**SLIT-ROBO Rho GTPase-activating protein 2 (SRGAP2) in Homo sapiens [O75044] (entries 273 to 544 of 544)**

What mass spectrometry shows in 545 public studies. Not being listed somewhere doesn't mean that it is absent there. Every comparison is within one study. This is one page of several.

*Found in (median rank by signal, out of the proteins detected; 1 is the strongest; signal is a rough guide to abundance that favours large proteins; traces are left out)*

- HK-2 cells (Homo sapiens with Severe acute respiratory syndrome coronavirus 2): #2700 of 4300 (1 study)
- EA.hy926 cells: #3600 of 7900 (2 studies, 3300 to 3900)
- THP-1 cells (Homo sapiens with Semliki Forest virus): #2900 of 4900 (1 study)
- dentate gyrus: #2900 of 4900 (1 study)
- cholangiocytes: #3500 of 7500 (1 study)
- induced pluripotent stem cells: #3700 of 8000 (7 studies, 2400 to 6500)
- HFF-1 cells (Homo sapiens with Human betaherpesvirus 5): #2900 of 5100 (1 study)
- iPSC-derived cardiomyocytes: #3300 of 6500 (3 studies, 2500 to 4800)
- H9 embryonic stem cells: #2800 of 4600 (1 study)
- NCI-H660 cells: #4100 of 9500 (1 study)
- NIH:OVCAR-3 cells: #2900 of 4900 (1 study)
- BLM cells: #3700 of 7700 (1 study)
- Flp-In 293 cells: #3700 of 7700 (1 study)
- HEK293 cells: #3600 of 7200 (22 studies, middle half 2800 to 3900)
- glioblastoma cells: #3600 of 7200 (3 studies, 2700 to 4100)
- meibomian gland carcinoma cells: #2600 of 3800 (1 study)
- trophectoderm-like cells: #4000 of 8600 (1 study)
- occipital cortex: #2700 of 3800 (1 study)
- MOLT-4 cells: #3100 of 5000 (1 study)
- A431 cells: #3800 of 7900 (1 study)
- KM12L4a cells: #3300 of 5600 (1 study)
- skin: #3200 of 5200 (1 study)
- CD8+ CAR-T cells: #3500 of 6400 (1 study)
- iPSC-derived astrocytes: #3700 of 6900 (2 studies, 3500 to 3900)
- DLD-1 cells: #4200 of 9300 (2 studies, 3600 to 4900)
- dermal fibroblasts: #3400 of 5800 (6 studies, 2100 to 5000)
- NCI-H1975 cells: #3900 of 7900 (1 study)
- hepatic stellate cells: #3500 of 6400 (1 study)
- SW620 cells: #3800 of 7200 (2 studies, 3100 to 4400)
- HAP1 cells: #3800 of 7200 (8 studies, middle half 3100 to 4000)
- bronchoalveolar lavage fluid: #3000 of 4600 (1 study)
- fibroblasts (Homo sapiens with human cytomegalovirus): #3700 of 6600 (1 study)
- microglia: #3800 of 7200 (1 study)
- DAOY cells: #3800 of 7000 (1 study)
- umbilical vein endothelial cells: #3500 of 5900 (3 studies, 2600 to 3800)
- Huh7 cells (Homo sapiens with MERS coronavirus): #3800 of 6900 (1 study)
- LS1034 cells: #4100 of 7900 (1 study)
- iPSC-derived midbrain dopaminergic neurons: #3800 of 6800 (2 studies, 3500 to 4100)
- Caco-2 cells: #3900 of 7100 (2 studies, 2600 to 5100)
- Calu-3 cells (Homo sapiens with Severe acute respiratory syndrome coronavirus 2): #4000 of 7400 (1 study)
- metastatic pancreatic ductal adenocarcinoma tumor: #3800 of 7000 (1 study)
- breast: #3500 of 5900 (1 study)
- esophagus: #3600 of 6000 (1 study)
- OPM-2 cells: #4200 of 8100 (1 study)
- Jurkat cells: #4000 of 7500 (7 studies, 2500 to 4400)
- astrocytes (Homo sapiens with Severe acute respiratory syndrome coronavirus 2): #3500 of 5600 (1 study)
- T-REx-293 cells: #4400 of 8900 (1 study)
- HaCaT cells (Homo sapiens with Human alphaherpesvirus 1): #3500 of 5800 (1 study)
- MEG-01 cells: #4000 of 7300 (2 studies, 3300 to 4600)
- H1299 cells: #4100 of 7500 (2 studies, 3400 to 4700)
- 143B cells: #3100 of 4500 (1 study)
- LGG275 astrocytoma cells: #3400 of 5300 (1 study)
- Ramos cells: #3800 of 6700 (2 studies, 3200 to 4500)
- SNU-C5 cells (Homo sapiens with Escherichia coli): #4500 of 9100 (1 study)
- LPS141 cells: #3800 of 6600 (1 study)
- N/TERT-1 keratinocytes: #3900 of 6900 (1 study)
- organotypic epidermis: #3900 of 6700 (1 study)
- NCI-H2030 cells: #4200 of 7900 (1 study)
- iPSC-derived midbrain progenitor cells: #3900 of 6700 (1 study)
- astrocytes (Homo sapiens with Human immunodeficiency virus 1 with Severe acute respiratory syndrome coronavirus 2): #3600 of 5600 (1 study)
- astrocytes: #3600 of 5600 (1 study)
- bladder cancer cell lines: #3400 of 4900 (1 study)
- MFM223 and MDA-MB-231 cells: #4000 of 6900 (1 study)
- HepG2 cells: #4400 of 8200 (9 studies, middle half 3800 to 4700)
- SNU-C5 cells: #4400 of 8000 (1 study)
- AsPC-1 cells: #4000 of 6700 (1 study)
- prostate cancer cells: #4800 of 9600 (1 study)
- SK-N-BE(2) cells (Homo sapiens with Human alphaherpesvirus 3): #3700 of 5600 (1 study)
- DU145 cells: #3800 of 6000 (1 study)
- OVCAR-3 cells: #4600 of 8700 (2 studies, 4300 to 4800)
- CD4+ CAR-T cells: #3500 of 5100 (1 study)
- ovarian tumor: #4500 of 8100 (2 studies, 3400 to 5600)
- VL-17A cells: #3900 of 6100 (1 study)
- HMC3 cells: #4500 of 8100 (2 studies, 3400 to 5600)
- pancreatic neuroendocrine neoplasm: #4300 of 7000 (1 study)
- HMy2.C1R cells: #4500 of 7700 (1 study)
- A549-ACE2 cells: #4100 of 6300 (1 study)
- A549-ACE2 cells (Homo sapiens with Severe acute respiratory syndrome coronavirus 2): #4100 of 6300 (1 study)
- Huh7 cells (Homo sapiens with SARS coronavirus): #4200 of 6500 (1 study)
- pancreatic islets: #4400 of 6900 (1 study)
- tumor: #4200 of 6200 (1 study)
- 293T cells (Homo sapiens with Severe acute respiratory syndrome coronavirus 2): #4600 of 7600 (1 study)
- 293T cells: #4600 of 7600 (1 study)
- Huh7 cells (Homo sapiens with Severe acute respiratory syndrome coronavirus 2): #4600 of 7600 (1 study)
- LP-1 cells: #4800 of 8100 (1 study)
- KM12SM cells: #4300 of 6700 (1 study)
- H460 cells: #4300 of 6500 (1 study)
- myocardium: #4100 of 6000 (1 study)
- colon cancer cells: #4200 of 6100 (1 study)
- Huh7 cells: #4800 of 7900 (6 studies, 3600 to 5900)
- LNCaP cells: #5100 of 8800 (1 study)
- HT-29 cells: #5300 of 9400 (2 studies, 4800 to 5700)
- H441 cells: #4800 of 7700 (2 studies, 4400 to 5200)
- prostate cancer organoids: #4600 of 7100 (1 study)
- OV231 cells: #4800 of 7200 (1 study)
- HEK293 Flp-In cells: #5300 of 8400 (1 study)
- LS180 cells: #6100 of 11000 (1 study)
- IMR-90 cells: #5200 of 7500 (1 study)
- leukemic stem/progenitor cells: #5400 of 7800 (1 study)
- colorectal tumor: #6900 of 10000 (1 study)

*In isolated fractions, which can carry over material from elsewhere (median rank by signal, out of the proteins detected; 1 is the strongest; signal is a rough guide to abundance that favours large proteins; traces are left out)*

- plasma cells, cell surface: #270 of 3500 (1 study)
- iPSC-derived astrocytes, extracellular vesicles: #350 of 3600 (1 study)
- cardiac progenitor cells, extracellular vesicles: #250 of 1300 (1 study)
- iPSC-derived astrocytes, extracellular vesicles (Homo sapiens with JC polyomavirus): #470 of 3600 (1 study)
- fetal cortex cerebroids, insoluble extracellular matrix fraction: #460 of 2500 (1 study)
- PANC-1 cells, extracellular vesicles: #700 of 2500 (1 study)
- SUP-B15 cells, cell surface: #700 of 2300 (1 study)
- fetal cortex cerebroids, soluble ECM fraction: #770 of 2800 (1 study)
- Expi293F cells, extracellular vesicles: #820 of 2900 (1 study)
- cerebral cortex, microvessels: #1400 of 6100 (1 study)
- angular gyrus, sarkosyl-insoluble fraction: #1600 of 7500 (1 study)
- cerebral cortex, synaptoneurosomes: #1400 of 5400 (1 study)
- fibroblasts, cytosol (Homo sapiens with Murine respirovirus): #1600 of 5900 (1 study)
- fibroblasts, organelles (Homo sapiens with Murine respirovirus): #1700 of 6700 (1 study)
- fibroblasts, cytosol: #1600 of 6100 (1 study)
- fibroblasts, organelles: #2000 of 6700 (1 study)

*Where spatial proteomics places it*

- cytosol, including cytoskeleton: HCC827 cells, NCI-H322 cells
- plasma membrane: THP-1 cells, A549 cells
- nucleus: CFBE41o- cells

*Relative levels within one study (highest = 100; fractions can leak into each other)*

- MDA-MB-453 cells 100, BT-549 cells 62, MDA-MB-468 cells 56, MDA-MB-231 cells 55, down to HCC2157 cells 32
- OCI-AML2 cells 100, OCI-AML3 cells 98, SKM-1 cells 55, OCI-AML5 cells 53, down to SD-1 cells 10
- A375 cells 100, SK-MEL-3 cells 64, SH-4 cells 57, RPMI-7951 cells 53, down to SK-MEL-1 cells 36
- COR-L24 cells 100, TT cells 54, SU.86.86 cells 11, KYSE-270 cells 9
- SNU-387 cells 100, PH5CH hepatocytes 65, HLE cells 57, HLF cells 54, down to HuH-1 cells 18
- SK-MEL-2 cells 100, SK-MEL-147 cells 74, MCF7 cells 72, K562 cells 60, down to Jurkat cells 31
- MIA PaCa-2 cells 100, PANC-1 cells 62, Panc 10.05 cells 60, SW1990 cells 59, down to AsPC-1 cells 21
- GAMG cells 100, A549 cells 81, U2OS cells 22, MCF7 cells 19, down to LNCaP cells 4
- SNU-387 cells 100, PH5CH cells 65, PH5CH-LTm cells 61, HLE cells 58, down to HuH-1 cells 18
- KURAMOCHI cells 100, SK-OV-3 cells 83, IGROV1 cells 81, JHOC-5 cells 64, down to CaOV3 cells 32
- fractions of MDA-MB-231 cells: small extracellular vesicles 100, large extracellular vesicles 52, motile vesicles 47, blebbisomes 37

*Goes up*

- BT-549 triple-negative breast cancer cells vs non-tumorigenic MCF-10A cells [human BT-549 breast cancer cells vs human MCF-10A breast epithelial cells]: 1.6× (n=9)
- day 70 vs day 0 of differentiation [human cerebral organoids derived from stem cells]: 1.9× (n=4)
- day 120 vs day 0 of differentiation [human cerebral organoids derived from stem cells]: 2.1× (n=4)
- cortical organoids (IDMA medium) vs undifferentiated iPSCs [10-week cortical organoids differentiated from human induced pluripotent stem cells vs human induced pluripotent stem cells (UCLiOO017-A-1 line)]: 10× (n=3)
- cortical organoids (BrainPhys medium) vs undifferentiated iPSCs [10-week cortical organoids differentiated from human induced pluripotent stem cells vs human induced pluripotent stem cells (UCLiOO017-A-1 line)]: 7× (n=3)
- polychromatophilic stage vs late basophilic stage [FACS-sorted erythroid cells from in vitro differentiation of human CD34+ hematopoietic stem and progenitor cells]: 1.8× (n=4)
- LYSET knockout vs wild type [lysosomes purified from human HEK293T cells]: 2.8× (n=3)
- Ngn2-induced neurons (18 days) vs hiPSCs [human hiPSC-derived Ngn2-induced neurons vs human hiPSCs]: 6.1× (n=2)
- day 6 vs day 0 of neuronal differentiation [H9 human embryonic stem cells differentiating into induced neurons by NGN2 induction]: 1.4× (n=2)
- day 15 vs day 9 of differentiation [human iPSC-derived NGN2-induced glial-free excitatory neurons (igNeurons) differentiated from iPSCs]: 2.9× (n=3)
- day 40 neurons vs undifferentiated iPSCs [human iPSC-derived NGN2-induced glial-free excitatory neurons (igNeurons) differentiated from iPSCs]: 6.4× (n=3)
- day 14 of neuronal induction vs undifferentiated iPSCs [human iPSC-derived cells carrying doxycycline-inducible NGN2, cultured feeder-free]: 1.5× (n=3)
- day 17 of differentiation vs day 0 [human induced pluripotent stem cells differentiated into keratinocytes in culture]: 1.9× (n=5)
- day 21 of neuronal differentiation vs undifferentiated iPSCs [human KOLF2.1J iPSCs differentiated into neurons in culture]: 1.8× (n=5)
- day 28 of neuronal differentiation vs undifferentiated iPSCs [human KOLF2.1J iPSCs differentiated into neurons in culture]: 2× (n=5)
- day 4 of differentiation vs day 0 iPSCs [human Ff-I01 iPSCs differentiated into hepatocyte-like cells in 2D culture]: 1.7× (n=2)
- 10-fold excess cysteine vs complete medium (24 h) [human K562 cells]: 2× (n=4)
- hypoxia (1% O2, 48 h) then 5-day normoxic recovery vs normoxia at day 25 [iPSC-derived kidney organoids at day 25 of differentiation]: 2.4× (n=4)
- hepatocellular carcinoma tumor vs adjacent non-tumor tissue [liver tissue from patients with hepatocellular carcinoma]: 1.9× (n=124)
- FT671 vs DMSO, undifferentiated [human SH-SY5Y neuroblastoma cells]: 2.3× (n=3)
- DOT1L inhibitor plus EZH2 inhibitor vs DMSO [human SU-DHL-6 diffuse large B cell lymphoma cells]: 1.9× (n=4)
- day 90 vs day 60 [intact dorsal forebrain-enriched telencephalic organoids grown from human H9 embryonic stem cells]: 1.9× (n=3)

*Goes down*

- EBV infection (2 days) vs uninfected [primary B cells isolated from human peripheral blood and cultured]: 1.6× (n=3)
- EBV infection (4 days) vs uninfected [primary B cells isolated from human peripheral blood and cultured]: 1.6× (n=3)
- EBV infection (7 days) vs uninfected [primary B cells isolated from human peripheral blood and cultured]: 1.7× (n=3)
- EBV infection (14 days) vs uninfected [primary B cells isolated from human peripheral blood and cultured]: 1.9× (n=3)
- EBV infection (28 days) vs uninfected [primary B cells isolated from human peripheral blood and cultured]: 1.5× (n=3)
- c9+FTLD-TDP vs healthy control [brain tissue from human donors]: 1.6× (n=10)
- RS-35d (20 µM, 24 h) vs DMSO vehicle [human BxPC-3 pancreatic ductal adenocarcinoma cells]: quantified only in Control (n=3)
- rosiglitazone vs solvent control [adipocytes differentiated in culture from stromal vascular fraction cells of human subcutaneous adipose tissue]: 2.2× (n=7)
- Alzheimer's disease (Braak 4-6) vs non-demented controls (Braak 0-3) [frontal cortex tissue homogenates from human donors]: 1.7× (n=30)
- AAV5 triple transfection (72 h) vs mock transfection [human FreeStyle 293-F (HEK293) suspension cells]: 2.5× (n=3)
- cysteine-free medium vs complete medium (24 h) [human HEK293T cells]: 2.3× (n=4)
- MG132 vs DMSO in cysteine-free medium [human HEK293T cells]: 1.7× (n=4)
- MLN4924 vs DMSO in cysteine-free medium [human HEK293T cells]: 1.5× (n=4)
- day 8 vs day 0 of neuronal differentiation [H9 human embryonic stem cells differentiating into induced neurons by NGN2 induction]: 1.4× (n=2)
- iPSC 201B7 vs parental dermal fibroblasts [human induced pluripotent stem cells 201B7 vs human dermal fibroblasts HDF1388 in culture]: 1.7× (n=3)
- lesional vs non-lesional skin of psoriasis patients [laser-microdissected inner epidermis (excluding stratum corneum) of human skin biopsies]: 1.8× (n=8)
- lesional psoriasis skin vs healthy control skin [laser-microdissected inner epidermis (excluding stratum corneum) of human skin biopsies]: 1.9× (n=8)
- JC polyomavirus infection (day 14) vs mock infection [small extracellular vesicles from the supernatant of human iPSC-derived astrocytes]: 1.7× (n=4)
- JC polyomavirus infection (day 21) vs mock infection [small extracellular vesicles from the supernatant of human iPSC-derived astrocytes]: 1.7× (n=4)
- JC polyomavirus infection (day 28) vs mock infection [small extracellular vesicles from the supernatant of human iPSC-derived astrocytes]: 1.9× (n=4)
- day 60 vs day 5 of maturation, wild type [human iPSC-derived cardiomyocytes]: 4.6× (n=3)
- passage 0 vs day 17 of differentiation [human induced pluripotent stem cells differentiated into keratinocytes in culture]: 1.8× (n=5)
- day 13 of differentiation vs day 0 iPSCs [human Ff-I01 iPSCs differentiated into hepatocyte-like cells in 2D culture]: 1.7× (n=3)
- day 17 of differentiation vs day 0 iPSCs [human Ff-I01 iPSCs differentiated into hepatocyte-like cells in 2D culture]: 2.7× (n=2)
- day 21 of differentiation vs day 0 iPSCs [human Ff-I01 iPSCs differentiated into hepatocyte-like cells in 2D culture]: 3× (n=3)
- LNCaP prostate cancer cells vs benign RWPE-1 cells, both in MEM [human LNCaP prostate cancer cells vs human RWPE-1 benign prostate epithelial cells]: 2.8× (n=3)
- STARD7 shRNA knockdown vs control shRNA [human MCF7 breast cancer cells]: 1.8× (n=3)
- CAF-induced MDSC vs immature dendritic cells [monocyte-derived myeloid cells from healthy human blood donors]: 1.7× (n=3)
- 5 uM brequinar (24 h) vs DMSO [human PaTu-8988T pancreatic cancer cells]: 1.4× (n=3)
- day 8 vs day 0 of neuronal induction, 3D culture [human ReNcell neural stem cells differentiated into neurons]: 1.4× (n=2)
- day 18 vs day 0 of neuronal induction, 3D culture [human ReNcell neural stem cells differentiated into neurons]: 1.4× (n=2)
- differentiation for 10 days vs undifferentiated, wild type [human SH-SY5Y neuroblastoma cells]: 1.8× (n=3)
- SW620 vs SW480 cells [human SW620 colorectal adenocarcinoma cells vs human SW480 colorectal adenocarcinoma cells]: 1.4× (n=3)
- TBXT-inhibiting DARPin D4 vs control DARPin E3_5, both with non-targeting sgRNA [human UM-Chor1 chordoma cells expressing Cas9]: 1.7× (n=3)
- TBXT-inhibiting DARPin D4 vs control DARPin E3_5, both with IGFBP3 knockout [human UM-Chor1 chordoma cells expressing Cas9]: 1.7× (n=3)

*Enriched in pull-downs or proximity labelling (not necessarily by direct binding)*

- EPHB6-BirA*-FLAG pull-down vs YFP-BirA*-FLAG control [streptavidin pull-downs from human Flp-In T-REx HEK293 cells expressing BirA* fusion proteins, treated with tetracycline and biotin]: 9× (n=3)
- anti-CCT3 IP vs mock IgG IP, nuclear fraction [pull-downs from the nuclear fraction of DSP-crosslinked human HEK293-F cells]: quantified only in nucleus CCT3 (n=4)
- miniTurbo-CSNK1G3 (30 min biotin) vs miniTurbo-V5 alone (60 min biotin) [streptavidin pull-downs from human HEK293T cells]: quantified only in CK1γ3 bait (n=3)
- NUDT5-3xFlag pull-down vs untagged control pull-down [anti-FLAG pull-downs from human HEK293T cells]: 2.2× (n=3, technical repeats)
- NUDT5 Y74F-3xFlag pull-down vs untagged control pull-down [anti-FLAG pull-downs from human HEK293T cells]: 2.3× (n=3, technical repeats)
- probe 5a (2 µM, 1 h) vs DMSO [probe-labelled proteins enriched by NeutrAvidin pull-down from human Jurkat cells]: 2.1× (n=3)
- probe 5b (2 µM, 1 h) vs DMSO [probe-labelled proteins enriched by NeutrAvidin pull-down from human Jurkat cells]: 2.5× (n=3)

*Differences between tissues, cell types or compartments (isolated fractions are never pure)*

- P1 subpopulation vs unfractionated bulk sEVs [Homo sapiens cardiac progenitor cells extracellular vesicles]: 8.4× higher (n=4)
- P1 vs P2 subpopulation [small extracellular vesicles from human cardiac progenitor cell cultures, SEC-separated]: 12× higher (n=4)
- nucleus vs cytosol, resting cells [Homo sapiens CD4+ T cells]: 2.3× lower (n=3)
- membrane/organelle fraction vs cytosol, resting cells [Homo sapiens CD4+ T cells]: 1.5× lower (n=3)
- foreskin fibroblasts vs H9 embryonic stem cells [Homo sapiens]: 1.3× higher (n=3)
- foreskin fibroblasts vs HS980 embryonic stem cells [Homo sapiens]: 1.5× higher (n=3)
- microsomes vs cell lysate [human HEK293T cells expressing cleavable epitope-tagged REEP5]: 1.4× lower (n=3)
- hepatic stellate cells vs hepatocytes [Homo sapiens]: quantified only in Stellate cells (n=3)
- HepG2 cells vs PH5CH hepatocytes [Homo sapiens]: 2× lower (n=3)
- 30,000 g pellet vs 10,000 g pellet [extracellular vesicles from conditioned medium of human Jurkat cells]: 1.9× higher (n=3)
- 100,000 g pellet vs 10,000 g pellet [extracellular vesicles from conditioned medium of human Jurkat cells]: 4.9× higher (n=3)
- KURAMOCHI vs NIHOVCAR3 cells [Homo sapiens]: 1.7× higher (n=6)
- KURAMOCHI vs CAOV3 cells [Homo sapiens]: 2.8× higher (n=6)
- MoVes vs small EVs [extracellular vesicles from human MDA-MB-231 breast cancer cells]: 2.1× lower (n=3)
- hSYN1::dTomato+ neurons vs SOX2::EGFP+ progenitors at day 40 [Homo sapiens]: 1.5× higher (n=3)
- hSYN1::dTomato+ neurons vs SOX2::EGFP+ progenitors at day 60 [Homo sapiens]: 1.7× higher (n=3)
- hSYN1::dTomato+ neurons vs SOX2::EGFP+ progenitors at day 90 [Homo sapiens]: 1.5× higher (n=3)
- small extracellular vesicles vs cell lysate [human SW480 colorectal cancer cells]: quantified only in SW480 sEV (n=3)
- large extracellular vesicles vs cell lysate [human SW480 colorectal cancer cells]: quantified only in SW480 lEV (n=3)
- small extracellular vesicles vs cell lysate [human SW620 colorectal cancer cells]: quantified only in SW620 sEV (n=3)
- large extracellular vesicles vs cell lysate [human SW620 colorectal cancer cells]: quantified only in SW620 lEV (n=3)

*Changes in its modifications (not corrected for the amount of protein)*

- K6 GlyGly(K) remnant of ubiquitin and ISG15 conjugation (O75044): ISG15 knockdown vs control [lipid droplets isolated from oleic acid-treated, Mycobacterium tuberculosis-infected human THP-1 macrophages]: 2.6× lower (n=3)
- K603 ubiquitylation (GlyGly on lysine) (O75044): atrial fibrillation vs sinus rhythm [left atrial appendage tissue of patients undergoing cardiac valve surgery]: 2.8× higher (n=3)
- S1013 phosphorylation (O75044): 10% serum (10 min) vs untreated [human BT-474 cells]: 10× lower (n=4)
- S1013 phosphorylation (O75044): 10% serum (10 min) vs untreated [human cardiac myocytes (HCM) in culture]: 2.3× lower (n=4)
- S1013 phosphorylation (O75044): Salmonella infection (30 min) vs uninfected [human HCT116 cells]: 1.6× higher (n=3)
- S1013 phosphorylation (O75044): Salmonella infection (2 h) vs uninfected [human HCT116 cells]: 1.7× higher (n=3)
- S1013 phosphorylation (O75044): vvDD-IL2 vaccinia virus infection vs mock [human PANC-1 pancreatic carcinoma cells]: 1.6× higher (n=4)
- S1013 phosphorylation (O75044): DYRK1B-SFB overexpression (doxycycline, 36 h) vs DYRK1B control line [human RPE1 epithelial cells]: 1.6× lower (n=2)
- S1053 phosphorylation (O75044): 10% serum (10 min) vs untreated [human cardiac myocytes (HCM) in culture]: 2× higher (n=4)
- S1053 phosphorylation (O75044): vvDD-IL2 vaccinia virus infection vs mock [human PANC-1 pancreatic carcinoma cells]: 1.6× higher (n=4)
- S1053 phosphorylation (O75044): kinase-dead DYRK1A(K188R)-SFB vs wild-type DYRK1A-SFB overexpression [human RPE-1 retinal pigment epithelial cells]: 1.3× higher (n=4)
- S1053 and/or S1061 phosphorylation (O75044): copanlisib plus subasumstat (24 h) vs vehicle control (24 h) [human pancreatic ductal adenocarcinoma cells]: 1.8× lower (n=3)
- S206 phosphorylation (O75044): kinase-dead DYRK1A(K188R)-SFB vs wild-type DYRK1A-SFB overexpression [human RPE-1 retinal pigment epithelial cells]: 2.2× higher (n=4)
- S206 phosphorylation (O75044): LB-100 (4 µM, 12 h) vs untreated [human SW-480 colorectal adenocarcinoma cells]: 1.9× higher (n=4)
- S424 phosphorylation (O75044): 4 days vs 0 min of differentiation [human pluripotent stem cells differentiating into cerebral organoids]: 1.8× higher (n=4)
- S427 phosphorylation (O75044): 10% serum (10 min) vs untreated [human cardiac myocytes (HCM) in culture]: 1.9× lower (n=4)
- S427 phosphorylation (O75044): SCF (8 min) vs untreated [human skin-derived mast cells cultured from skin]: 2.5× lower (n=3)
- S427 phosphorylation (O75044): SCF (30 min) vs untreated [human skin-derived mast cells cultured from skin]: 2.9× lower (n=3)
- S427 phosphorylation (O75044): SCF (8 min) vs untreated [human skin-derived mast cells cultured from foreskin tissue]: 2.5× lower (n=3)
- S427 phosphorylation (O75044): SCF (30 min) vs untreated [human skin-derived mast cells cultured from foreskin tissue]: 2.9× lower (n=3)
- S427 phosphorylation (O75044): 4 days vs 0 min of differentiation [human pluripotent stem cells differentiating into cerebral organoids]: 1.8× higher (n=4)
- S427 phosphorylation (O75044): 8 days vs 0 min of differentiation [human pluripotent stem cells differentiating into cerebral organoids]: 1.6× higher (n=4)
- S691 phosphorylation (O75044): USP7 inhibitor (2 h) vs untreated [human retinal pigment epithelial cells]: 1.4× higher (n=3)
- S691 phosphorylation (O75044): USP7 inhibitor (4 h) vs untreated [human retinal pigment epithelial cells]: 3× higher (n=2)
- S724 phosphorylation (O75044): 2 µM rosiglitazone vs solvent control [differentiated human SGBS adipocytes at day 12]: 3.1× lower (n=4)
- S724 phosphorylation (O75044): differentiated adipocytes (solvent) vs preadipocytes [differentiated human SGBS adipocytes at day 12 vs human SGBS preadipocytes]: 2.4× higher (n=4)
- S799 phosphorylation (O75044): okadaic acid vs untreated [human retinal pigment epithelial cells]: 1.5× lower (n=3)
- S854 phosphorylation (O75044): 10% serum (10 min) vs untreated [human ML-1 cells]: 91× higher (n=4)
- S884 phosphorylation (O75044): 10% serum (10 min) vs untreated [human DLD-1 cells]: 2.1× higher (n=4)
- S916 phosphorylation (O75044): 10% serum (10 min) vs untreated [human cardiac myocytes (HCM) in culture]: 6.3× lower (n=4)
- S916 phosphorylation (O75044): Salmonella infection (30 min) vs uninfected [human HCT116 cells]: 5.1× lower (n=3)
- S916 phosphorylation (O75044): Salmonella infection (2 h) vs uninfected [human HCT116 cells]: 2.6× lower (n=3)
- S916 phosphorylation (O75044): Salmonella infection for 2 h vs 30 min [human HCT116 cells]: 1.9× higher (n=3)
- S916 phosphorylation (O75044): 14H SGK inhibitor vs DMSO, both with IGF1 [human HEK293 cells]: 1.8× lower (n=3)
- S916 phosphorylation (O75044): LB-100 (4 µM, 12 h) vs untreated [human SW-480 colorectal adenocarcinoma cells]: 2.3× higher (n=4)
- S930 phosphorylation (O75044): 8 days vs 0 min of differentiation [human pluripotent stem cells differentiating into cerebral organoids]: 1.4× higher (n=4)
- S990 phosphorylation (O75044): cisplatin for 24 h vs untreated, V5-CT45 cells [human OVCAR5 ovarian cancer cells]: 1.6× higher (n=4)
- S990 phosphorylation (O75044): vvDD-IL2 vaccinia virus infection vs mock [human PANC-1 pancreatic carcinoma cells]: 1.4× higher (n=4)
- S990 phosphorylation (O75044): LB-100 (4 µM, 12 h) vs untreated [human SW-480 colorectal adenocarcinoma cells]: 1.7× higher (n=4)
- S990 phosphorylation (O75044): hypoxia and glucose deprivation vs normoxia and glucose-replete [human T24 bladder cancer cells]: 2.6× lower (n=3)
- S990 and/or S994 phosphorylation (O75044): 30 min anti-IgM stimulation vs unstimulated, both with DMSO solvent [human BL-2 Burkitt lymphoma cells]: 1.6× higher (n=2)
- S993 phosphorylation (O75044): LB-100 (4 µM, 12 h) vs untreated [human SW-480 colorectal adenocarcinoma cells]: 1.7× higher (n=4)
- S993 phosphorylation (O75044): trametinib (1 µM, 2 h) vs DMSO [human WM239a melanoma cells stably expressing BRAF V600E]: 3.8× lower (n=4)
- S994 phosphorylation (O75044): hypoxia and glucose deprivation vs normoxia and glucose-replete [human 5637 bladder cancer cells]: 2.4× lower (n=3)
- S994 phosphorylation (O75044): 10% serum (10 min) vs untreated [human BT-474 cells]: 2.1× higher (n=4)
- S994 phosphorylation (O75044): 10% serum (10 min) vs untreated [human cardiac myocytes (HCM) in culture]: 1.7× higher (n=4)
- S994 phosphorylation (O75044): 10% serum (10 min) vs untreated [human DLD-1 cells]: 2× higher (n=4)
- S994 phosphorylation (O75044): MRTX1257 (72 h) vs DMSO [human NCI-H358 lung cancer cells]: 1.6× lower (n=4)
- S994 phosphorylation (O75044): lipid-tethered Siglec-9 glycopolypeptide vs vehicle, both with LPS for 5 min [CMAS knockout THP-1 macrophages stimulated with LPS]: 1.7× higher (n=3)
- S994 phosphorylation (O75044): trametinib (1 µM, 2 h) vs DMSO [human WM239a melanoma cells stably expressing BRAF V600E]: 3.3× lower (n=4)
- T1014 phosphorylation (O75044): doxycycline-induced KRAS G12D vs vehicle [human iPSC-derived alveolar epithelial type 2 cells carrying doxycycline-inducible KRAS G12D]: 1.7× lower (n=4)
- T1060 phosphorylation (O75044): DYRK1B-SFB overexpression (doxycycline, 36 h) vs DYRK1B control line [human RPE1 epithelial cells]: 1.7× lower (n=2)
- T203 phosphorylation (O75044): 14H SGK inhibitor vs DMSO, both with IGF1 [human HEK293 cells]: 1.4× lower (n=3)
- T429 phosphorylation (O75044): 4 days vs 0 min of differentiation [human pluripotent stem cells differentiating into cerebral organoids]: 2.1× higher (n=4)
- T429 phosphorylation (O75044): 8 days vs 0 min of differentiation [human pluripotent stem cells differentiating into cerebral organoids]: 1.8× higher (n=4)
- T787 phosphorylation (O75044): 8 days vs 0 min of differentiation [human pluripotent stem cells differentiating into cerebral organoids]: 1.4× higher (n=4)
- T982 phosphorylation (O75044): 10% serum (10 min) vs untreated [human cardiac myocytes (HCM) in culture]: 8.6× lower (n=4)